Aen – Apoptosis-enhancing nuclease, Rattus norvegicus

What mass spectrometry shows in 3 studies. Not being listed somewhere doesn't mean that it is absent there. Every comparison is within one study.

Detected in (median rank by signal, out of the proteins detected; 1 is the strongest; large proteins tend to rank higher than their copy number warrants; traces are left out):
INS-1E cells; rank 3900 of 10000 (1 study)
heart primordium; rank 3600 of 7200 (1 study)

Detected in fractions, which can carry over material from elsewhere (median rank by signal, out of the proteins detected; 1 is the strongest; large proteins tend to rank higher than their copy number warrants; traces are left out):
INS-1E cells, nucleus; rank 1200 of 9300 (1 study)
INS-1E cells, membranes; rank 2600 of 9300 (1 study)

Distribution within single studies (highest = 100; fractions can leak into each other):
fractions of INS-1E cells: nucleus 100, membranes 21, whole 12

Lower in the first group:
thapsigargin 200 nM (16 h) vs untreated, in rat INS-1E insulinoma cells: 1.4× (n=2)
thapsigargin 200 nM (24 h) vs untreated, in rat INS-1E insulinoma cells: 1.5× (n=2)

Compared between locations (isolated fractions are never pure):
nucleus vs total lysate, in Rattus norvegicus INS-1E cells: 7.4× higher (n=3)